Title: YAT2 (Carnitine O-acetyltransferase YAT2) in Saccharomyces cerevisiae [P40017]

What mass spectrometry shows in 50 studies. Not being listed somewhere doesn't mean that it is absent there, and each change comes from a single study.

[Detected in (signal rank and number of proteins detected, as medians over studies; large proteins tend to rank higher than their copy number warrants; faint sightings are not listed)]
meiotic cells	no. 120 of 2600 (1 study)
colonies	no. 720 of 2500 (1 study)
cultured cells	no. 990 of 3200 (33 studies, middle half 430 to 1500)

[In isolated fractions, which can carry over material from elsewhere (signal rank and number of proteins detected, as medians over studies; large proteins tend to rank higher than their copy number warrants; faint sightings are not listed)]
cultured cells, vacuoles	no. 420 of 2100 (1 study)
cultured cells, chromatin	no. 840 of 4600 (1 study)

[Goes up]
Saccharomyces cerevisiae cells; stationary phase vs logarithmic phase, both in YPD medium: quantified only in YPD stationary (n=2)
glucose-limited chemostat cultures of Saccharomyces cerevisiae CEN.PK113-7D; two-compartment scale-down system with glucose gradients vs single well-mixed chemostat: 1.5-fold (n=18)
Saccharomyces cerevisiae anchor-away strain cells; Hsf1 depletion with Msn2/Msn4 deletion vs control strain, at 42 °C for 30 min: 2.1-fold (n=3)
diploid SK1 budding yeast cells; 5 h vs 0 h in sporulation medium: 1.7-fold (n=3)
diploid SK1 budding yeast cells; 10 h vs 0 h in sporulation medium: 2-fold (n=3)
Saccharomyces cerevisiae BY4741 cells; 2 h glycerol at 37°C vs glucose, wild type: 8.5-fold (n=4)
Saccharomyces cerevisiae W303-derived yeast cells; pho81 deletion vs wild type, both under phosphate starvation: 2-fold (n=3)
Saccharomyces cerevisiae W303-derived yeast cells; atg13 pho81 double deletion vs wild type, both under phosphate starvation: 1.9-fold (n=3)
Saccharomyces cerevisiae cells; ethanol vs glucose as carbon source, wild type: 250-fold (n=4)
whole cells of Saccharomyces cerevisiae strain BY4741; oleate vs glucose as carbon source: 52-fold (n=4)
haploid Saccharomyces cerevisiae cells grown in SCD medium; glucose starvation in SC medium for 20 h vs exponential growth in glucose medium: 7.3-fold (n=4)

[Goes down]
Saccharomyces cerevisiae chemostat cultures at dilution rate 0.2 per hour; nitrogen limitation (C/N 30) vs carbon limitation: 11-fold (n=2)
Saccharomyces cerevisiae chemostat cultures at dilution rate 0.2 per hour; nitrogen limitation (C/N 50) vs carbon limitation: 18-fold (n=2)
Saccharomyces cerevisiae chemostat cultures at dilution rate 0.2 per hour; nitrogen limitation (C/N 115) vs carbon limitation: 15-fold (n=2)
diploid wine yeast Saccharomyces cerevisiae cultures grown in the glycerol evolution medium (glycerol, phenylalanine, threonine); glycerol-evolved clones vs parental strain, grown in the glycerol evolution medium: 1.8-fold (n=3)
Saccharomyces cerevisiae cells grown on synthetic minimal glucose medium for 24 h; PMR1 deletion vs wild type: 1.9-fold (n=3)
Saccharomyces cerevisiae W303-derived yeast cells; atg13 deletion vs wild type, both under nitrogen starvation: 1.7-fold (n=3)
Saccharomyces cerevisiae W303-derived yeast cells; atg13 pho81 double deletion vs wild type, both under nitrogen starvation: 2.1-fold (n=3)
haploid Saccharomyces cerevisiae cells grown in SCD medium; antimycin A vs no antimycin A, 20 h glucose starvation: 7.8-fold (n=4)

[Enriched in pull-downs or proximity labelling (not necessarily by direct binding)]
anti-HA pull-downs from Saccharomyces cerevisiae cell lysates; HA-PUB1 WT pull-down vs background control pull-down: 52-fold (n=5)
anti-HA pull-downs from Saccharomyces cerevisiae cell lysates; HA-PUB1 mutant N pull-down vs background control pull-down: 34-fold (n=5)

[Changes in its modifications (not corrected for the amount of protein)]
S752 phosphorylation (P40017): Saccharomyces cerevisiae cells grown in synthetic dextrose complete medium; rim15 deletion vs wild type, both treated with rapamycin for 1 h: 7.8-fold lower (n=3)
S752 phosphorylation (P40017): Saccharomyces cerevisiae cells grown in synthetic dextrose complete medium; rapamycin for 1 h vs untreated, in npr1 deletion cells: 10-fold lower (n=3)
S752 phosphorylation (P40017): Saccharomyces cerevisiae cells grown in SD medium; 8 days of starvation vs exponential growth, both untreated: quantified only in day 8 untreated (n=3)
S783 phosphorylation (P40017): Saccharomyces cerevisiae cells grown in synthetic dextrose complete medium; rim15 deletion vs wild type, both treated with rapamycin for 1 h: 6.3-fold lower (n=3)
S784 phosphorylation (P40017): Saccharomyces cerevisiae cells grown in synthetic dextrose complete medium; rapamycin for 1 h vs untreated, in npr1 deletion cells: 3.7-fold lower (n=3)
S784 phosphorylation (P40017): Saccharomyces cerevisiae wild-type cells grown in synthetic dextrose complete medium; nitrogen starvation vs exponential growth, wild type: 4.2-fold lower (n=6)
S784 and/or S786 phosphorylation (P40017): Saccharomyces cerevisiae cells grown in SD medium; 8 days of starvation vs exponential growth, both untreated: quantified only in day 8 untreated (n=3)
S785 phosphorylation (P40017): Saccharomyces cerevisiae cells grown in synthetic dextrose complete medium; rapamycin for 1 h vs untreated, in npr1 deletion cells: 5-fold lower (n=3)
S785 phosphorylation (P40017): Saccharomyces cerevisiae wild-type cells grown in synthetic dextrose complete medium; nitrogen starvation vs exponential growth, wild type: 7-fold lower (n=6)
S786 phosphorylation (P40017): Saccharomyces cerevisiae cells grown in synthetic dextrose complete medium; rapamycin for 1 h vs untreated, in npr1 deletion cells: 3.9-fold lower (n=3)
S786 phosphorylation (P40017): Saccharomyces cerevisiae wild-type cells grown in synthetic dextrose complete medium; nitrogen starvation vs exponential growth, wild type: 6.3-fold lower (n=6)
S786 phosphorylation (P40017): Saccharomyces cerevisiae BY4741 cells; starvation vs exponential growth: 19-fold higher (n=2)
S809 phosphorylation (P40017): Saccharomyces cerevisiae BY4741 cells; starvation vs exponential growth: 22-fold higher (n=2)
S809 and/or S813 phosphorylation (P40017): Saccharomyces cerevisiae wild-type cells grown in synthetic dextrose complete medium; nitrogen starvation vs exponential growth, wild type: 2.4-fold lower (n=6)
S813 phosphorylation (P40017): Saccharomyces cerevisiae BY4741 cells; starvation vs exponential growth: 23-fold higher (n=2)
S912 phosphorylation (P40017): meiotic Saccharomyces cerevisiae SK1 GAL-NDT80 GAL4.ER cells synchronised by prophase I arrest and release; 80 min (anaphase I) vs 50 min (metaphase I) after prophase I release: 2.6-fold higher (n=2)